## actII-4 – Probable actinorhodin operon activatory protein, Streptomyces coelicolor

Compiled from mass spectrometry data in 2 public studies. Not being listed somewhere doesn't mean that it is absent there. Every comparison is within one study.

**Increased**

- Streptomyces coelicolor colonies grown on SFM agar; strain 2H1A vs wild type: quantified only in 2H1A (n=3)
- Streptomyces coelicolor colonies grown on SFM agar; strain 2H1I vs wild type: quantified only in 2H1I (n=3)
- Streptomyces coelicolor colonies grown on SFM agar; strain 8H1B vs wild type: quantified only in 8H1B (n=3)
- Streptomyces coelicolor colonies grown on SFM agar; strain 9H1A vs wild type: quantified only in 9H1A (n=3)
- Streptomyces coelicolor colonies grown on SFM agar; strain 9H1B vs wild type: quantified only in 9H1B (n=3)
- Streptomyces coelicolor A3(2) scbA deletion strains grown on solid 79NG medium; atrA overexpression vs empty vector, both in scbA deletion strain, 27 h: 2.1x (n=3)